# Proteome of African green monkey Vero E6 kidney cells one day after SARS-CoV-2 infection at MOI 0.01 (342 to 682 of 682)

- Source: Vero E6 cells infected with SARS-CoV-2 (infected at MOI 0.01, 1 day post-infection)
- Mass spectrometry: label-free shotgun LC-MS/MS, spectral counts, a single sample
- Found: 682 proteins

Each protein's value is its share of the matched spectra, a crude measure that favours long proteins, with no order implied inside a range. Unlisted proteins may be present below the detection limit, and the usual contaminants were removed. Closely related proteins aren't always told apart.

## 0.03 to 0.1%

| Gene or accession | Protein name |
| --- | --- |
| A0A0D9R464 | Ribosomal_L23eN domain-containing protein |
| A0A0D9R5V2 | Nucleolar RNA helicase 2 |
| A0A0D9RA19 | Aldo_ket_red domain-containing protein |
| A0A0D9RN97 | Aldo_ket_red domain-containing protein |
| A0A0D9S1Z1 | ADF-H domain-containing protein |
| A0A0D9SAU5 | IF rod domain-containing protein |
| A0A0D9SCR9 | Large ribosomal subunit protein eL31 |
| A0A0D9SDT2 | ATP synthase peripheral stalk subunit OSCP, mitochondrial |
| A0A0D9SE18 | Large ribosomal subunit protein uL3 |
| AFG3L2 | AFG3 like matrix AAA peptidase subunit 2 |
| API5 | Apoptosis inhibitor 5 |
| APRT | Adenine phosphoribosyltransferase |
| ARHGAP1 | Rho GTPase activating protein 1 |
| ARPC4 | Actin-related protein 2/3 complex subunit 4 |
| ATP1B1 | Sodium/potassium-transporting ATPase subunit beta |
| ATP5PB | ATP synthase peripheral stalk-membrane subunit b |
| C1QBP | Complement C1q binding protein |
| CCAR2 | Cell cycle and apoptosis regulator 2 |
| CDC37 | Cell division cycle 37 |
| CDC42 | Cell division cycle 42 |
| CRYZ | Crystallin zeta |
| CTNNB1 | Catenin beta 1 |
| DARS | Aspartyl-tRNA synthetase |
| DDX1 | DEAD-box helicase 1 |
| EFHD2 | EF-hand domain family member D2 |
| EIF4G1 | Eukaryotic translation initiation factor 4 gamma 1 |
| ESYT1 | Extended synaptotagmin 1 |
| FH | Fumarate hydratase |
| FKBP10 | Peptidylprolyl isomerase |
| FKBP4 | Peptidylprolyl isomerase |
| FUS | FUS RNA binding protein |
| GDI1 | Rab GDP dissociation inhibitor |
| GFM1 | Elongation factor G, mitochondrial |
| GOT1 | Aspartate aminotransferase |
| HNRNPM | Heterogeneous nuclear ribonucleoprotein M |
| HNRNPR | Heterogeneous nuclear ribonucleoprotein R |
| HSD17B10 | Hydroxysteroid 17-beta dehydrogenase 10 |
| ILF3 | Interleukin enhancer binding factor 3 |
| IMMT | MICOS complex subunit MIC60 |
| IPO4 | Importin 4 |
| ITGA3 | Integrin subunit alpha 3 |
| LETM1 | Leucine zipper and EF-hand containing transmembrane protein 1 |
| LONP1 | Lon protease homolog, mitochondrial |
| MARS | Methionyl-tRNA synthetase |
| MLEC | Malectin |
| MRPL12 | Mitochondrial ribosomal protein L12 |
| MYL12B | Myosin light chain 12B |
| NAA15 | N(alpha)-acetyltransferase 15, NatA auxiliary subunit |
| NDUFS3 | NADH:ubiquinone oxidoreductase core subunit S3 |
| NUDT21 | Cleavage and polyadenylation specificity factor subunit 5 |
| OLA1 | Obg like ATPase 1 |
| PAFAH1B2 | Platelet activating factor acetylhydrolase 1b catalytic subunit 2 |
| PAFAH1B3 | Platelet activating factor acetylhydrolase 1b catalytic subunit 3 |
| PCNA | Proliferating cell nuclear antigen |
| PGLS | 6-phosphogluconolactonase |
| PGRMC2 | Progesterone receptor membrane component 2 |
| POGLUT2 | Protein O-glucosyltransferase 2 |
| PPP1CA | Serine/threonine-protein phosphatase |
| PRKCSH | Protein kinase C substrate 80K-H |
| PRPF19 | Pre-mRNA processing factor 19 |
| PSMC3 | Proteasome 26S subunit, ATPase 3 |
| PSMC5 | Proteasome 26S subunit, ATPase 5 |
| PSMD14 | Proteasome 26S subunit, non-ATPase 14 |
| RAB14 | RAB14, member RAS oncogene family |
| RBBP7 | RB binding protein 7, chromatin remodeling factor |
| RPS24 | 40S ribosomal protein S24 |
| RRAS2 | RAS related 2 |
| SLC25A13 | Solute carrier family 25 member 13 |
| SMC4 | Structural maintenance of chromosomes protein |
| SNRPN | Small nuclear ribonucleoprotein-associated protein |
| THOP1 | Thimet oligopeptidase 1 |
| TMED9 | Transmembrane p24 trafficking protein 9 |
| TNPO1 | Transportin 1 |
| TUBA1B | Tubulin alpha chain |
| TXNRD1 | Thioredoxin reductase 1 |
| UBE2NL | UBIQUITIN_CONJUGAT_2 domain-containing protein |
| UGGT1 | UDP-glucose glycoprotein glucosyltransferase 1 |
| UQCRFS1 | Cytochrome b-c1 complex subunit Rieske, mitochondrial |
| USO1 | USO1 vesicle transport factor |
| VDAC1 | Non-selective voltage-gated ion channel VDAC1 |
| VPS35 | Vacuolar protein sorting-associated protein 35 |
| WARS | Tryptophanyl-tRNA synthetase |
| XPO1 | Exportin 1 |
| YWHAH | Tyrosine 3-monooxygenase/tryptophan 5-monooxygenase activation protein eta |

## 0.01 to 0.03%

| Symbol | Protein name |
| --- | --- |
| A0A0D9QUP1 | UBIQUITIN_CONJUGAT_2 domain-containing protein |
| A0A0D9QWP9 | Ribosomal_L18e/L15P domain-containing protein |
| A0A0D9QXF7 | Proteasome subunit alpha type |
| A0A0D9R7C5 | small monomeric GTPase |
| A0A0D9R948 | Ribosomal_L19e domain-containing protein |
| A0A0D9REE3 | Aldedh domain-containing protein |
| A0A0D9RGK7 | Profilin |
| A0A0D9RL86 | 60S ribosomal protein L4 |
| A0A0D9RNN8 | Uncharacterized protein |
| A0A0D9RTH6 | Large ribosomal subunit protein bL19m |
| A0A0D9RUA5 | L-lactate dehydrogenase |
| A0A0D9RXB8 | K Homology domain-containing protein |
| A0A0D9S1U7 | Peptidyl-prolyl cis-trans isomerase D |
| A0A0D9S3L6 | ATP synthase subunit |
| A0A0D9S3Y0 | Methyltransf_25 domain-containing protein |
| A0A0D9S602 | Ribosomal_L28e domain-containing protein |
| A0A0D9S8N2 | TAR DNA-binding protein 43 |
| A0A0D9S8T4 | Large ribosomal subunit protein eL22 |
| A0A0D9SA63 | Large ribosomal subunit protein uL29 |
| A0A0D9SB62 | 40S ribosomal protein S25 |
| A0A0D9SB94 | High mobility group protein B1 |
| A0A0D9SB97 | 60S ribosomal protein L36 |
| A0A0D9SDY5 | Large ribosomal subunit protein eL22 |
| AASDHPPT | Aminoadipate-semialdehyde dehydrogenase-phosphopantetheinyl transferase |
| ACADM | Acyl-CoA dehydrogenase medium chain |
| ACAT1 | Acetyl-CoA acetyltransferase 1 |
| ACOT7 | Acyl-CoA thioesterase 7 |
| AHSA1 | Activator of HSP90 ATPase activity 1 |
| AIFM1 | Apoptosis inducing factor mitochondria associated 1 |
| AIMP2 | Aminoacyl tRNA synthetase complex interacting multifunctional protein 2 |
| AKR1A1 | Aldo-keto reductase family 1 member A1 |
| AKR7L | Aldo-keto reductase family 7 like (gene/pseudogene) |
| ALDH16A1 | Aldehyde dehydrogenase family 16 member A1 |
| ALDH18A1 | Aldehyde dehydrogenase 18 family member A1 |
| ALDH3A2 | Aldehyde dehydrogenase |
| ANXA3 | Annexin |
| ANXA7 | Annexin |
| AP1B1 | AP complex subunit beta |
| AP2B1 | AP complex subunit beta |
| APOA1BP | NAD(P)H-hydrate epimerase |
| APOE | Apolipoprotein E |
| ARCN1 | Coatomer subunit delta |
| ARHGEF2 | Rho/Rac guanine nucleotide exchange factor 2 |
| ATAD3A | ATPase family AAA domain containing 3A |
| ATP2B1 | Calcium-transporting ATPase |
| ATP5F1D | ATP synthase F1 subunit delta |
| ATP6V1A | ATPase H+ transporting V1 subunit A |
| BDH2 | 3-hydroxybutyrate dehydrogenase 2 |
| BLVRA | Biliverdin reductase A |
| BOP1 | Ribosome biogenesis protein BOP1 |
| BPNT1 | 3'(2'), 5'-bisphosphate nucleotidase 1 |
| BSG | Basigin (Ok blood group) |
| BUB3 | BUB3 mitotic checkpoint protein |
| C12orf10 | Chromosome 12 open reading frame 10 |
| CACYBP | Calcyclin binding protein |
| CAPN2 | Calpain 2 |
| CAPZA2 | F-actin-capping protein subunit alpha |
| CBX1 | Chromobox 1 |
| CBX3 | Chromobox 3 |
| CD9 | Tetraspanin |
| CDK6 | Cyclin dependent kinase 6 |
| Chsa-A | MHC class 1 protein |
| CLPTM1 | CLPTM1 regulator of GABA type A receptor forward trafficking |
| CNDP2 | Carnosine dipeptidase 2 |
| CNOT1 | CCR4-NOT transcription complex subunit 1 |
| COPS5 | COP9 signalosome subunit 5 |
| CORO1C | Coronin |
| COX2 | Cytochrome c oxidase subunit 2 |
| COX4I1 | Cytochrome c oxidase subunit 4I1 |
| CPNE3 | Copine 3 |
| CTNNA1 | Catenin alpha 1 |
| CTSL | Cathepsin L |
| CYFIP1 | Cytoplasmic FMR1-interacting protein |
| DCPS | Decapping enzyme, scavenger |
| DDB1 | Damage specific DNA binding protein 1 |
| DDX17 | DEAD-box helicase 17 |
| DDX18 | RNA helicase |
| DDX39A | DExD-box helicase 39A |
| DDX42 | DEAD-box helicase 42 |
| DDX6 | DEAD-box helicase 6 |
| DHX30 | DExH-box helicase 30 |
| DIABLO | Diablo IAP-binding mitochondrial protein |
| DNAJB11 | J domain-containing protein |
| DNAJC10 | DnaJ homolog subfamily C member 10 |
| DNM1L | Dynamin 1 like |
| DSP | Desmoplakin |
| EFL1 | Elongation factor like GTPase 1 |
| EIF2A | Eukaryotic translation initiation factor 2A |
| EIF3E | Eukaryotic translation initiation factor 3 subunit E |
| EIF4A2 | Eukaryotic translation initiation factor 4A2 |
| EIF4G2 | Eukaryotic translation initiation factor 4 gamma 2 |
| ENO3 | Enolase 3 |
| EPB41L3 | Erythrocyte membrane protein band 4.1 like 3 |
| ERGIC1 | Endoplasmic reticulum-golgi intermediate compartment 1 |
| ERLIN2 | ER lipid raft associated 2 |
| ERP29 | Endoplasmic reticulum resident protein 29 |
| ERP44 | Endoplasmic reticulum protein 44 |
| ETFA | Electron transfer flavoprotein subunit alpha |
| FAF2 | Fas associated factor family member 2 |
| FARSB | Phenylalanyl-tRNA synthetase subunit beta |
| FLII | FLII actin remodeling protein |
| FLOT1 | Flotillin |
| FUBP3 | Far upstream element binding protein 3 |
| FXR1 | FMR1 autosomal homolog 1 |
| G3BP1 | G3BP stress granule assembly factor 1 |
| GALK2 | Galactokinase 2 |
| GARS | Glycyl-tRNA synthetase |
| GCN1 | GCN1 activator of EIF2AK4 |
| GEMIN5 | Gem nuclear organelle associated protein 5 |
| GFAP | Glial fibrillary acidic protein |
| GLO1 | Lactoylglutathione lyase |
| GMPS | Guanine monophosphate synthase |
| GNAI2 | G protein subunit alpha i2 |
| GNB3 | G protein subunit beta 3 |
| GOLIM4 | Golgi integral membrane protein 4 |
| GOT2 | Aspartate aminotransferase |
| GPS1 | G protein pathway suppressor 1 |
| GSR | Glutathione-disulfide reductase |
| H2AFV | Histone H2A |
| H2AFY | Core histone macro-H2A |
| HADH | Hydroxyacyl-CoA dehydrogenase |
| HADHA | Hydroxyacyl-CoA dehydrogenase trifunctional multienzyme complex subunit alpha |
| HADHB | Hydroxyacyl-CoA dehydrogenase trifunctional multienzyme complex subunit beta |
| HIST2H2BE | Histone H2B |
| HMOX1 | Heme oxygenase 1 |
| HNRNPA2B1 | Heterogeneous nuclear ribonucleoprotein A2/B1 |
| HNRNPD | Heterogeneous nuclear ribonucleoprotein D |
| HNRNPDL | Heterogeneous nuclear ribonucleoprotein D like |
| HNRNPH3 | Heterogeneous nuclear ribonucleoprotein H3 |
| HSDL2 | Hydroxysteroid dehydrogenase like 2 |
| HSPH1 | Heat shock protein family H (Hsp110) member 1 |
| IDH2 | Isocitrate dehydrogenase |
| IDH3A | Isocitrate dehydrogenase |
| IPO7 | Importin 7 |
| IPO9 | Importin 9 |
| KHSRP | KH-type splicing regulatory protein |
| KIF5B | Kinesin-like protein |
| KPNA2 | Importin subunit alpha |
| KTN1 | Kinectin 1 |
| LAP3 | Leucine aminopeptidase 3 |
| LASP1 | LIM and SH3 protein 1 |
| LMAN1 | Lectin, mannose binding 1 |
| LMNB1 | Lamin B1 |
| LUC7L2 | LUC7 like 2, pre-mRNA splicing factor |
| MAGT1 | Magnesium transporter 1 |
| MAP1B | Microtubule associated protein 1B |
| MCM3 | DNA helicase |
| MCM4 | DNA helicase |
| ME2 | Malic enzyme |
| MTREX | Mtr4 exosome RNA helicase |
| MYO1B | Myosin IB |
| MYO1C | Myosin IC |
| MYOF | Myoferlin |
| NCLN | Nicalin |
| NIF3L1 | NIF3-like protein 1 |
| NOP58 | NOP58 ribonucleoprotein |
| NSF | N-ethylmaleimide sensitive factor, vesicle fusing ATPase |
| NUDC | Nuclear distribution C, dynein complex regulator |
| NUP93 | Nuclear pore complex protein Nup93 |
| OGA | O-GlcNAcase |
| OGDH | Oxoglutarate dehydrogenase |
| OTUB1 | Ubiquitin thioesterase |
| PC | Pyruvate carboxylase |
| PDCD6 | Programmed cell death 6 |
| PDHB | Pyruvate dehydrogenase E1 component subunit beta |
| PGAM5 | PGAM family member 5, mitochondrial serine/threonine protein phosphatase |
| PGRMC1 | Progesterone receptor membrane component 1 |
| PHYHIPL | Phytanoyl-CoA 2-hydroxylase interacting protein like |
| PLOD2 | Procollagen-lysine,2-oxoglutarate 5-dioxygenase 2 |
| PNP | Purine nucleoside phosphorylase |
| POR | NADPH--cytochrome P450 reductase |
| PPA1 | Pyrophosphatase (inorganic) 1 |
| PRDX4 | Peroxiredoxin 4 |
| PREP | Prolyl endopeptidase |
| PRKAR1A | Protein kinase cAMP-dependent type I regulatory subunit alpha |
| PRPS2 | Phosphoribosyl pyrophosphate synthetase 2 |
| PSMA2 | Proteasome subunit alpha type |
| PSMB1 | Proteasome subunit beta |
| PSMB6 | Proteasome subunit beta |
| PSMC4 | Proteasome 26S subunit, ATPase 4 |
| PSMD12 | Proteasome 26S subunit, non-ATPase 12 |
| PSMD13 | Proteasome 26S subunit, non-ATPase 13 |
| PSMD6 | Proteasome 26S subunit, non-ATPase 6 |
| PTER | Phosphotriesterase related |
| PTGR1 | Prostaglandin reductase 1 |
| PTK7 | Protein tyrosine kinase 7 (inactive) |
| Q6SSD8 | RNase L inhibitor |
| RAB10 | RAB10, member RAS oncogene family |
| RAB1B | RAB1B, member RAS oncogene family |
| RAB2A | RAB2A, member RAS oncogene family |
| RAD23B | RAD23 homolog B, nucleotide excision repair protein |
| RANBP1 | RanBD1 domain-containing protein |
| RAP1A | small monomeric GTPase |
| RCC2 | Regulator of chromosome condensation 2 |
| RDX | Radixin |
| RHOA | Ras homolog family member A |
| RNF213 | Ring finger protein 213 |
| RPL26 | Ribosomal protein L26 |
| RPLP2 | Ribosomal protein lateral stalk subunit P2 |
| RPS20 | Ribosomal_S10 domain-containing protein |
| RRM1 | Ribonucleoside-diphosphate reductase |
| RRP9 | Ribosomal RNA processing 9, U3 small nucleolar RNA binding protein |
| RSL1D1 | Ribosomal L1 domain containing 1 |
| SAE1 | SUMO1 activating enzyme subunit 1 |
| SART3 | Spliceosome associated factor 3, U4/U6 recycling protein |
| SEC23A | Protein transport protein SEC23 |
| SEC24C | SEC24 homolog C, COPII coat complex component |
| SEC61A1 | SEC61 translocon alpha 1 subunit |
| SEC61B | Protein transport protein Sec61 subunit beta |
| SEPTIN2 | Septin 2 |
| SEPTIN9 | Septin 9 |
| SF3B1 | Splicing factor 3b subunit 1 |
| SLC1A4 | Solute carrier family 1 member 4 |
| SLC25A10 | Mitochondrial dicarboxylate carrier |
| SND1 | Staphylococcal nuclease domain-containing protein |
| SNRNP200 | Small nuclear ribonucleoprotein U5 subunit 200 |
| SNRPA | Small nuclear ribonucleoprotein polypeptide A |
| SNRPD2 | Small nuclear ribonucleoprotein Sm D2 |
| SNX1 | Sorting nexin 1 |
| SOD2 | Superoxide dismutase |
| SPR | Sepiapterin reductase |
| SSBP1 | Single stranded DNA binding protein 1 |
| STRAP | Serine/threonine kinase receptor associated protein |
| STT3A | STT3 oligosaccharyltransferase complex catalytic subunit A |
| SUCLG2 | Succinate--CoA ligase |
| TAGLN | Transgelin |
| TAGLN2 | Transgelin |
| TARS | Threonyl-tRNA synthetase |
| TBRG4 | Transforming growth factor beta regulator 4 |
| TGM2 | Transglutaminase 2 |
| TMED2 | Transmembrane p24 trafficking protein 2 |
| TMEM189-UBE2V1 | TMEM189-UBE2V1 readthrough |
| TMEM43 | Transmembrane protein 43 |
| TOP2B | DNA topoisomerase 2 |
| TPP2 | Tripeptidyl peptidase 2 |
| TRIP13 | Thyroid hormone receptor interactor 13 |
| TTLL12 | Tubulin tyrosine ligase like 12 |
| TUBA4A | Tubulin alpha chain |
| TUBB2A | Tubulin beta chain |
| TUBB3 | Tubulin beta chain |
| TUBB4A | Tubulin beta chain |
| TUBB6 | Tubulin beta chain |
| TWF1 | Twinfilin actin binding protein 1 |
| TXNL1 | Thioredoxin like 1 |
| UPF1 | UPF1 RNA helicase and ATPase |
| UPP1 | Uridine phosphorylase |
| UQCRC2 | Ubiquinol-cytochrome c reductase core protein 2 |
| USP14 | Ubiquitin carboxyl-terminal hydrolase |
| VAT1 | Vesicle amine transport 1 |
| VDAC2 | Voltage dependent anion channel 2 |
| VDAC3 | Voltage dependent anion channel 3 |
| VPS26A | VPS26, retromer complex component A |
| VPS4A | vesicle-fusing ATPase |
| WFS1 | Wolframin ER transmembrane glycoprotein |
| XPO5 | Exportin 5 |
| YWHAB | Tyrosine 3-monooxygenase/tryptophan 5-monooxygenase activation protein beta |
| ZC3HAV1L | Zinc finger CCCH-type containing, antiviral 1 like |